## Frem1 – FRAS1-related extracellular matrix protein 1, Mus musculus

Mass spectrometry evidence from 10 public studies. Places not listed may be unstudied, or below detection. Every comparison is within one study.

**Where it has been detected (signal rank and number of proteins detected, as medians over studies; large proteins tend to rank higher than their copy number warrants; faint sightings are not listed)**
* lung: no. 3000 of 5000 (3 studies, 1400 to 4800)
* skin: no. 3200 of 5500 (2 studies, 1300 to 5000)
* kidney: no. 3400 of 6400 (2 studies, 3300 to 3500)

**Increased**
* bleomycin-induced fibrosis at day 28 vs healthy day 0 — lung tissue of mice — 2.4-fold (n=4)

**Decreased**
* CYLD-deficient vs wild-type, day 3 of reprogramming — mouse embryonic fibroblasts and early iPSC colonies during reprogramming with Yamanaka factors — 1.9-fold (n=3)

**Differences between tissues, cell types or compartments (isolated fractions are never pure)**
* MoVes vs small EVs — extracellular vesicles from mouse 4T1 breast cancer cells — 3.2-fold lower (n=3)
* MoVes vs large EVs — extracellular vesicles from mouse 4T1 breast cancer cells — 4.3-fold lower (n=3)
* brain capillary fraction vs whole brain lysate — Mus musculus — quantified only in brain capillaries (n=4)